Mus musculus Cyp20a1 Cytochrome P450 20A1

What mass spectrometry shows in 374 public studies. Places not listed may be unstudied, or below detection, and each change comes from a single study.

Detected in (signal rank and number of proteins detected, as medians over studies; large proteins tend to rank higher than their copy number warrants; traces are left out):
- liver sinusoidal endothelial cells: rank 540 of 6500 (1 study)
- glomerular endothelial cells: rank 560 of 4000 (1 study)
- hepatoma cells: rank 880 of 8600 (1 study)
- lymph node fibroblastic reticular cells: rank 500 of 2800 (1 study)
- kidney glomerulus: rank 930 of 8800 (1 study)
- mesangial cells: rank 600 of 3500 (1 study)
- glomeruli: rank 1100 of 9700 (1 study)
- MIN6 cells: rank 930 of 5600 (2 studies, 340 to 1500)
- B16-F10 cells: rank 1100 of 7400 (1 study)
- pericytes: rank 950 of 5000 (1 study)
- tenocytes: rank 1200 of 6200 (1 study)
- Paneth cells (Mus musculus with Salmonella enterica): rank 1000 of 4600 (1 study)
- spinal cord neural stem cells: rank 1100 of 5400 (1 study)
- pancreas: rank 1300 of 7000 (3 studies, 760 to 1900)
- Paneth cells: rank 1100 of 4600 (1 study)
- MH22a cells: rank 1400 of 6300 (1 study)
- MEF cells: rank 1200 of 5100 (1 study)
- colon epithelium (Mus musculus with Citrobacter rodentium): rank 1400 of 6300 (1 study)
- fibroblasts: rank 1400 of 6400 (2 studies, 730 to 2100)
- calvarial osteoblasts: rank 1200 of 4800 (1 study)
- lung fibroblasts: rank 1500 of 7100 (1 study)
- lung adenocarcinoma cells: rank 1400 of 5500 (1 study)
- cortical astrocytes: rank 1500 of 6500 (1 study)
- glomerulus: rank 1200 of 4200 (3 studies, 780 to 2100)
- IMG microglial cells: rank 1700 of 7700 (2 studies, 1600 to 1800)
- N9 microglia: rank 1500 of 6300 (1 study)
- peritoneal mast cells: rank 1300 of 4700 (1 study)
- MutuDC cells: rank 1500 of 6400 (1 study)
- immortalized macrophages: rank 1400 of 4900 (1 study)
- liver endothelial cells: rank 1200 of 4100 (1 study)
- superior mesenteric artery: rank 970 of 2400 (1 study)
- visceral adipose tissue: rank 1800 of 8700 (1 study)
- embryonic fibroblasts: rank 1500 of 5700 (22 studies, middle half 1200 to 2000)
- KP-1 cells: rank 1200 of 3600 (1 study)
- subcutaneous adipose tissue: rank 1900 of 8700 (1 study)
- LLC cells: rank 1500 of 5500 (1 study)
- gonadal white adipose tissue: rank 670 of 1000 (1 study)
- peritoneal macrophages: rank 1800 of 6800 (1 study)
- B16 cells: rank 1600 of 5600 (1 study)
- liver-recruited macrophages: rank 1500 of 4600 (1 study)
- CT26 cells: rank 1000 of 2100 (1 study)
- spinal cord stem cell cultures: rank 1500 of 4900 (1 study)
- NCU10K cells: rank 1300 of 3600 (1 study)
- pancreatic islets: rank 1700 of 5900 (5 studies, 1500 to 2800)
- cardiac outflow tract: rank 1800 of 6200 (1 study)
- pancreatic cancer organoids: rank 1600 of 5100 (1 study)
- hematopoietic progenitor cells: rank 1900 of 6600 (1 study)
- submandibular gland: rank 1400 of 3900 (1 study)
- oocytes: rank 1600 of 4700 (2 studies, 840 to 2300)
- nucleus pulposus: rank 1500 of 4300 (1 study)
- colon: rank 2000 of 7500 (5 studies, 350 to 2400)
- adipose tissue: rank 1900 of 6500 (1 study)
- NIH-3T3 cells: rank 1700 of 4900 (5 studies, 900 to 2300)
- gonadal white adipocytes: rank 2100 of 7600 (1 study)
- peritoneal exudate cells: rank 1700 of 4700 (1 study)
- lung: rank 1900 of 6300 (15 studies, middle half 1600 to 2400)
- small intestine: rank 1900 of 6000 (2 studies, 900 to 2900)
- thoracic aorta: rank 2200 of 7900 (1 study)
- splenic red pulp macrophages: rank 2000 of 6400 (1 study)
- preosteoclasts: rank 1900 of 5600 (1 study)
- KPK cells: rank 1500 of 3700 (1 study)
- sublingual gland: rank 1600 of 3900 (1 study)
- forebrain: rank 2200 of 7600 (1 study)
- NSC-34 cells: rank 2000 of 6300 (1 study)
- tendon: rank 1400 of 3000 (2 studies, 1300 to 1400)
- colon epithelial cells: rank 1800 of 4700 (5 studies, 1400 to 2100)
- C2C12 cells: rank 2000 of 6100 (2 studies, 1900 to 2200)
- cultured microglia: rank 2200 of 7000 (1 study)
- cortex: rank 2100 of 6700 (1 study)
- fetal liver HSPCs: rank 1500 of 3300 (1 study)
- diaphragm: rank 2100 of 6100 (1 study)
- inhibitory forebrain neurons: rank 1600 of 3800 (1 study)
- TtT/GF cells: rank 1200 of 2000 (1 study)
- ML-1 cells: rank 2200 of 7000 (1 study)
- bone marrow-derived macrophages: rank 2100 of 6200 (8 studies, middle half 1600 to 2300)
- dorsal root ganglion macrophages: rank 1200 of 1900 (1 study)
- Pfa1 embryonic fibroblasts: rank 1400 of 2800 (1 study)
- Th17 cells: rank 2100 of 6000 (1 study)
- pancreatic epithelial cells: rank 2000 of 5400 (1 study)
- AML cells: rank 2100 of 5600 (1 study)
- epididymal white adipose tissue: rank 2100 of 5500 (4 studies, 1600 to 2700)
- primary myoblasts: rank 1800 of 4100 (1 study)
- AML12 cells: rank 1800 of 4100 (3 studies, 1400 to 2000)
- gonadal adipose tissue: rank 2300 of 6400 (1 study)
- bone marrow-derived dendritic cells (Mus musculus with Murine coronavirus): rank 1400 of 2600 (1 study)
- muscle stem cells: rank 2200 of 5900 (2 studies, 1000 to 3300)
- mini-oocytes: rank 2200 of 6000 (1 study)
- bone marrow-derived dendritic cells: rank 1400 of 2600 (1 study)
- dorsal root ganglion: rank 2500 of 7900 (3 studies, 1600 to 2700)
- brown adipose tissue: rank 2200 of 6000 (5 studies, 2100 to 2900)
- spinal cord macrophages: rank 2700 of 8400 (1 study)
- hepatocytes: rank 2500 of 7100 (2 studies, 2300 to 2600)
- Neuro-2a cells: rank 2500 of 7200 (2 studies, 2400 to 2600)
- subcutaneous white adipose tissue: rank 2300 of 6100 (3 studies, 1800 to 3100)
- cerebral microvessels: rank 1500 of 2300 (1 study)
- pancreatic cancer cells: rank 2600 of 7100 (1 study)
- Hoxb8-derived macrophages: rank 2200 of 5100 (2 studies, 2000 to 2400)
- CLU177 cells: rank 2000 of 4100 (1 study)
- bEnd.3 cells: rank 2200 of 5300 (2 studies, 1900 to 2500)
- skin fibroblasts: rank 2300 of 5400 (1 study)
- distal colon: rank 2400 of 6000 (1 study)
- spermatogonia: rank 2600 of 7300 (1 study)
- LM3 cells: rank 2400 of 5800 (1 study)
- GT1-7 cells: rank 1900 of 3700 (1 study)
- sciatic nerve: rank 2600 of 7000 (3 studies, 2600 to 2900)
- pulmonary artery smooth muscle cells: rank 1500 of 2200 (1 study)
- proximal colon: rank 2500 of 5900 (1 study)
- alveolar type 2 cells: rank 1900 of 3700 (1 study)
- 3T3-L1 adipocytes: rank 1700 of 3000 (1 study)
- J774A.1 cells: rank 2500 of 5900 (1 study)
- gastric epithelial cells: rank 2100 of 4400 (1 study)
- brain endothelial cells: rank 2200 of 4900 (4 studies, 2000 to 3000)
- activated B cells: rank 2800 of 7800 (2 studies, 2700 to 3000)
- circle of Willis: rank 2000 of 4000 (1 study)
- ovary: rank 2700 of 6900 (2 studies, 2300 to 3100)
- embryo head: rank 2800 of 7400 (1 study)
- podocytes: rank 2400 of 5500 (2 studies, 1700 to 3100)
- large intestine: rank 2800 of 7300 (1 study)
- ileum: rank 2600 of 6100 (1 study)
- C2C12 myotubes: rank 2400 of 5400 (2 studies, 1800 to 3000)
- macrophages: rank 2500 of 5500 (2 studies, 2200 to 2700)
- alveolar macrophages: rank 2100 of 4000 (1 study)
- kidney: rank 2500 of 5800 (17 studies, middle half 2300 to 2900)
- skin: rank 2500 of 5500 (2 studies, 1600 to 3400)
- aorta: rank 2300 of 4600 (2 studies, 2100 to 2500)
- MPC3 cells: rank 1700 of 2500 (1 study)
- BMA3.1A7 cells: rank 2500 of 5500 (1 study)
- heart left ventricle: rank 2500 of 5000 (1 study)
- liver: rank 2600 of 5700 (51 studies, middle half 2000 to 3000)
- cytotoxic T cells: rank 2800 of 6600 (5 studies, 2300 to 3200)
- Hepa 1-6 cells: rank 3100 of 7800 (1 study)
- BV-2 cells: rank 2700 of 6200 (3 studies, 1700 to 2900)
- stomach: rank 3000 of 7700 (3 studies, 2300 to 3500)
- small intestine epithelium: rank 2400 of 4900 (1 study)
- bone marrow inflammatory monocytes: rank 2800 of 6700 (1 study)
- microglia: rank 2700 of 6100 (8 studies, middle half 2300 to 2900)
- colon (Mus musculus with Citrobacter rodentium): rank 2400 of 4700 (1 study)
- RAW264.7 cells (Mus musculus with Streptococcus suis): rank 1900 of 2800 (1 study)
- jejunum: rank 3100 of 7600 (2 studies, 1600 to 4600)
- CD8+ T cells: rank 3000 of 7100 (9 studies, middle half 2100 to 3300)
- Ba/F3 cells: rank 2600 of 5300 (2 studies, 2500 to 2700)
- heart: rank 2800 of 6000 (5 studies, 2100 to 3400)
- embryo: rank 2700 of 5700 (1 study)
- intestine: rank 3200 of 7800 (2 studies, 2900 to 3500)
- small cell lung cancer cells: rank 2800 of 5700 (1 study)
- T cells: rank 3200 of 7400 (1 study)
- reprogrammed hepatocytes: rank 2300 of 3800 (1 study)
- spleen B cells: rank 2800 of 5900 (2 studies, 2700 to 2900)
- cortical cultures: rank 2400 of 4200 (1 study)
- somites: rank 3200 of 7500 (1 study)
- Pfa1 cells: rank 2400 of 4100 (1 study)
- Hoxb8 progenitor cells: rank 2600 of 4800 (1 study)
- cortical cultures (Mus musculus with Human alphaherpesvirus 1): rank 2400 of 4100 (1 study)
- T-cell blasts: rank 2400 of 4100 (1 study)
- spleen: rank 3400 of 8100 (7 studies, 2300 to 4000)
- head: rank 2900 of 5800 (1 study)
- sperm: rank 2600 of 4600 (2 studies, 2200 to 2900)
- paw skin: rank 3200 of 6900 (2 studies, 3000 to 3400)
- anterior presomitic mesoderm: rank 3400 of 7500 (1 study)
- RAW264.7 cells: rank 2800 of 5300 (3 studies, 1900 to 2900)
- Th2 cells: rank 3300 of 7200 (2 studies, 2800 to 3800)
- cardiomyocytes: rank 3000 of 5800 (2 studies, 2900 to 3000)
- intestinal epithelial cells: rank 3400 of 7300 (1 study)
- natural killer cells: rank 2700 of 4600 (2 studies, 2200 to 3200)
- skeletal muscle: rank 3500 of 7500 (2 studies, 3200 to 3700)
- γδT17 cells: rank 3100 of 6100 (1 study)
- Hoxb8-derived neutrophils: rank 2500 of 3900 (1 study)
- neural stem cells: rank 2600 of 4000 (3 studies, 2200 to 3400)
- osteoclasts: rank 2400 of 3400 (1 study)
- bone marrow: rank 3600 of 7600 (2 studies, 3500 to 3700)
- kidney tubules: rank 3200 of 6100 (2 studies, 3000 to 3400)
- blood progenitor cells: rank 3800 of 8300 (1 study)
- embryonic stem cells: rank 3100 of 5700 (14 studies, middle half 2900 to 3800)
- immortalized bone marrow-derived macrophages: rank 3000 of 5100 (3 studies, 2900 to 3000)
- lung tumor: rank 3100 of 5500 (1 study)
- gastruloids: rank 3000 of 5000 (1 study)
- astrocytes: rank 3500 of 6800 (2 studies, 2900 to 4100)
- brain: rank 3700 of 7600 (7 studies, 1800 to 5800)
- B cells: rank 3600 of 6800 (2 studies, 3500 to 3600)
- intestinal organoids: rank 2900 of 4600 (1 study)
- lymph node T cells: rank 3700 of 7000 (1 study)
- bone marrow monocytes: rank 2900 of 4100 (1 study)
- CD4+ T cells: rank 3800 of 7100 (3 studies, 3400 to 4800)
- activated CD4+ T cells: rank 3000 of 4400 (1 study)
- full-grown oocytes: rank 2900 of 4200 (1 study)
- posterior presomitic mesoderm: rank 4000 of 7400 (1 study)
- mIMCD-3 cells: rank 3400 of 5100 (2 studies, 3100 to 3700)
- mast cells: rank 3900 of 6600 (1 study)
- retina: rank 4100 of 7300 (3 studies, 3800 to 4200)
- neocortex: rank 3500 of 5100 (1 study)
- E0771 cells: rank 3900 of 6000 (1 study)
- cortical neurons: rank 4300 of 6900 (1 study)
- spermatocytes: rank 4400 of 7000 (1 study)
- hippocampal neurons: rank 4600 of 7300 (2 studies, 4200 to 4900)
- thymus: rank 4800 of 7900 (2 studies)
- hippocampus: rank 4800 of 7700 (3 studies, 1800 to 5900)
- testis: rank 5200 of 8400 (3 studies, 4100 to 5300)
- thalamus: rank 5500 of 8800 (1 study)
- cerebral cortex: rank 5600 of 8600 (1 study)

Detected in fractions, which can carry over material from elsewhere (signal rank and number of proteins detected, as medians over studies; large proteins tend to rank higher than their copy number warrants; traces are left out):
- tail tendon, soluble fraction: rank 340 of 2600 (1 study)
- placenta, extracellular vesicles: rank 260 of 1200 (1 study)
- lung, integral membranes: rank 410 of 2200 (1 study)
- adipocytes, extracellular vesicles: rank 370 of 1800 (1 study)
- hepatic stellate cells, membranes: rank 570 of 3900 (1 study)
- primary myoblasts, cytoplasm: rank 590 of 3800 (1 study)
- urinary bladder, integral membranes: rank 420 of 1800 (1 study)
- small intestinal epithelial cells, membranes: rank 890 of 6400 (1 study)
- lung, extracellular vesicles: rank 590 of 2600 (1 study)
- embryonic fibroblasts, membranes: rank 710 of 3700 (1 study)
- bone marrow, membranes: rank 1200 of 8500 (1 study)
- brown adipocytes, mitochondria: rank 850 of 3200 (1 study)
- pancreas, soluble fraction: rank 980 of 4000 (1 study)
- brain microvessels, microvascular fragments: rank 1600 of 9100 (1 study)
- mesothelial cells, membranes: rank 1500 of 6000 (1 study)
- C2C12 cells, cytoplasm: rank 1700 of 6900 (1 study)
- gonadal white adipocytes, culture medium: rank 1800 of 6900 (1 study)

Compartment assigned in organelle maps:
- endoplasmic reticulum: cortical neurons, primary neurons
- endoplasmic reticulum and golgi apparatus: E14TG2a cells

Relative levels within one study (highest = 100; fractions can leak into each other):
- mesangial cells 100, glomerular endothelial cells 92, podocytes 18
- liver 100, kidney 65, brain 34
- lung 100, kidney 81, spleen 39
- liver 100, kidney 82, brain 46
- lung 100, stomach 78, gonadal adipose tissue 77, subcutaneous white adipose tissue 76, down to brain 16
- dorsal root ganglion 100, sciatic nerve 95, paw skin 71, dorsal spinal cord 40
- fractions of neural stem cells: whole 100, nucleus 98, cytosol 29
- fractions of 4T1 cells: blebbisomes 100, 2800 g pellet 75, motile vesicles 52, large extracellular vesicles 21, down to small extracellular vesicles 9

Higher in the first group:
- adipocyte-derived extracellular vesicles from epididymal white adipose tissue of male C57BL/6J mice, isolated by size-exclusion chromatography | obese vs lean mice, SEC-isolated AdEVs | 1.7x (n=4)
- primary B cells from mouse lymph nodes, activated in culture | LPS + IL-4 stimulation vs naive | 2.3x (n=3)
- primary B cells from mouse lymph nodes | activated vs naive | 2.6x (n=3)
- CD19+ B cells sorted from lymph nodes of adult C57BL/6 mice | LPS and IL-4 (24 h) vs naive | 1.9x (n=3)
- B cells purified from lymph nodes of adult C57BL/6 mice | anti-CD40 (40 h) vs naive | 1.8x (n=3)
- B cells purified from lymph nodes of adult C57BL/6 mice | anti-IgM (40 h) vs naive | 2.3x (n=3)
- B cells purified from lymph nodes of adult C57BL/6 mice | anti-IgM + anti-CD40 (40 h) vs naive | 2x (n=3)
- B cells purified from lymph nodes of adult C57BL/6 mice | anti-IgM + anti-CD40 + IL-4 (40 h) vs naive | 1.9x (n=3)
- B cells purified from lymph nodes of adult C57BL/6 mice | anti-IgM + IL-4 (40 h) vs naive | 1.5x (n=3)
- cytoplasmic fraction of bone marrow cells from INR leukemic mice co-cultured with bone marrow endothelial cells | Compound 27 Elovl1 inhibitor (5 days) vs vehicle | 1.5x (n=3)
- sorted CD45-intermediate B220-intermediate IgM-negative pro- and pre-B cell precursors from bone marrow of mice | leukemia with heterozygous mutant IL7R vs control pro/pre-B cells | 1.5x (n=3)
- C2C12 mouse myotubes | sorafenib vs DMSO | 1.8x (n=3)
- primary CD4+ T cells from mice transduced with an empty vector | CD3/CD28 activation for 24 h vs non-stimulated, empty vector | 1.5x (n=4)
- primary CD4+ T cells from mice transduced with an empty vector | CD3/CD28 activation for 48 h vs non-stimulated, empty vector | 1.5x (n=4)
- CD8+ T cells from wild-type mice | CD3/CD28 stimulation for 48 h vs not stimulated, Foxk1 knockout | 1.9x (n=4)
- EpCAM+ colonic epithelial cells sorted from distal colon of C57BL/6 mice | wild-type C. rodentium-attached cells (6 dpi) vs uninfected | 1.5x (n=3)
- EpCAM+ colonic epithelial cells sorted from distal colon of C57BL/6 mice | CRM12 C. rodentium-attached cells (6 dpi) vs uninfected | 1.6x (n=3)
- mouse embryonic stem cell-derived gastruloids | 48 h vs 0 h | 1.7x (n=3)
- mouse embryonic stem cell-derived gastruloids | 72 h vs 0 h | 1.6x (n=3)
- mouse embryonic stem cell-derived gastruloids | 96 h vs 0 h | 1.7x (n=3)
- mouse embryonic stem cell-derived gastruloids | 120 h vs 0 h | 1.7x (n=3)
- hearts of mice | Rbm20-R636Q homozygous (DCM) vs wild type, both given PBS | 1.5x (n=4)
- kidney of adult mice | unilateral ureteral obstruction vs sham operation | 1.7x (n=5)
- mitochondria isolated from liver of adult C3H/HeJ mice | DEN-induced tumor vs saline-treated liver | 28x (n=8)
- cytoplasmic fraction of livers from 3-month-old C57BL/6 mice | hepatocyte-specific Atg7 knockout vs control | 2.7x
- cytoplasmic fraction of livers from 3-month-old C57BL/6 mice | hepatocyte Atg7 knockout with p62 S351A vs control | 2x
- cytoplasmic fraction of livers from 3-month-old C57BL/6 mice | hepatocyte Atg7 knockout with p62 T352A vs control | 2.1x
- oocyte-like cells (mini-oocytes) induced in culture from mouse embryonic stem cells vs fully grown oocytes collected from ovaries of mice | 4F mini-oocytes (day 21) vs in vivo fully grown oocytes | 3.1x (n=3)
- oocyte-like cells (mini-oocytes) induced in culture from mouse embryonic stem cells vs fully grown oocytes collected from ovaries of mice | 8F mini-oocytes (day 21) vs in vivo fully grown oocytes | 3.6x (n=3)
- right ventricle of mice | Pkp2 conditional knockout vs control | 1.5x (n=5)
- sorted male germ cells from mouse testis | zygotene vs leptotene spermatocytes | 1.9x (n=3)
- testes of adult mice | Mov10l1 conditional knockout vs littermate control | 1.7x (n=5)
- testis of six-week-old male C57 mice | NHWD870 (4 mg/kg, 3 weeks) vs untreated | 1.3x (n=3)

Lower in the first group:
- splenic CD23+ B cells from mice, purified and stimulated in vitro | TLR9 ligand added vs none, in wild-type B cells stimulated with anti-IgM and anti-CD40 | 1.4x (n=4)
- splenic CD23+ B cells from mice, purified and stimulated in vitro | TLR9 ligand added vs none, in Rock1 knockout B cells stimulated with anti-IgM and anti-CD40 | 1.5x (n=4)
- mouse embryonic fibroblasts and early iPSC colonies during reprogramming with Yamanaka factors | day 3 vs day 0 of reprogramming, wild-type | 1.5x (n=3)
- mouse embryonic fibroblasts and early iPSC colonies during reprogramming with Yamanaka factors | day 3 vs day 0 of reprogramming, CYLD-deficient | 1.5x (n=3)
- SILAC heavy-labelled mouse MIN6 insulinoma cells | lean-mouse adipocyte EVs (ultracentrifugation) vs vehicle | 1.6x (n=4)
- oocytes isolated from mouse ovaries | postnatal day 15 vs day 10 | 2.5x (n=6)
- sorted male germ cells from mouse testis | early pachytene vs zygotene spermatocytes | 2.1x (n=3)

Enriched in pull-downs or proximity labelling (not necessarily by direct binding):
- APEX2 proximity-labelling streptavidin pull-downs from mouse C2C12 myoblasts | Twinkle-K320E-APEX2 vs empty vector | quantified only in K320E-APEX2 (n=3)
- anti-FLAG pull-downs from Atg7 knockout mouse embryonic fibroblasts | ATG7(2) pull-down vs empty vector pull-down | 2.3x (n=3)

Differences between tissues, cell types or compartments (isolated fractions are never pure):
- extracellular vesicles from mouse 4T1 breast cancer cells | MoVes vs small EVs | 6.9x higher (n=3)
- extracellular vesicles from mouse 4T1 breast cancer cells | MoVes vs large EVs | 2.1x higher (n=3)
- Mus musculus | brain capillary fraction vs whole brain lysate | 7.6x higher (n=4)
- Mus musculus | isolated brain endothelial cells vs full brain tissue | 16x higher (n=4)
- Mus musculus | dorsal spinal cord vs dorsal root ganglia | 2.5x lower (n=6)
- Mus musculus | kidney vs brain | 1.9x higher (n=2)
- Mus musculus | kidney vs brain | 1.8x higher (n=2)
- Mus musculus | liver vs brain | 2.9x higher (n=2)
- Mus musculus | liver vs brain | 2.2x higher (n=2)
- Mus musculus nuclear extract | lung vs liver, ZT7 | 2.4x higher (n=3)
- mouse neural stem cells | nucleus vs cytosol | 3x higher (n=4)
- Mus musculus | sorted mast cells vs total peritoneal exudate cells | 1.6x higher (n=6)
- Mus musculus | podocytes vs endothelial cells | 5.2x lower (n=5)
- Mus musculus T-cell blasts | exosomes vs parental cell lysate | 3.5x higher (n=3)
- soleus muscle of mice, dissected into parts | tendon vs central muscle | quantified only in tendon (n=4)